## Heterogeneous nuclear ribonucleoproteins A2/B1 (HNRNPA2B1), Felis catus

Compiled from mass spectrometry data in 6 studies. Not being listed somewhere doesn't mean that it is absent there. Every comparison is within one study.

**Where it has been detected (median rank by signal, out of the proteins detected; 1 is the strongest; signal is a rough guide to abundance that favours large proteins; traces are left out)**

oocytes | #170 of 3200 (1 study)
brain | #120 of 1300 (1 study)
renal cortex | #200 of 2600 (1 study)
renal medulla | #190 of 2400 (1 study)
heart | #200 of 530 (1 study)
blood serum | #460 of 1600 (1 study)
connective tissue | #530 of 1800 (1 study)
skeletal muscle | #1000 of 2100 (1 study)